# Carnosol

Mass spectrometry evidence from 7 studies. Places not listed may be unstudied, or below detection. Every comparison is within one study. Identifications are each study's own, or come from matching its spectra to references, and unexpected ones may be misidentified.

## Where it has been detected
- feces (Homo sapiens)  4 studies
- feces (microbial community with Homo sapiens)  2 studies
- leaf (Ocimum basilicum)  1 study
- herb (Salvia officinalis)  1 study
- herb (Salvia rosmarinus)  1 study
- herb salt (food metagenome)  1 study

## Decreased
- exclusive enteral nutrition diet vs omnivore diet, in stool of healthy adult volunteers: 2.8× (n=10)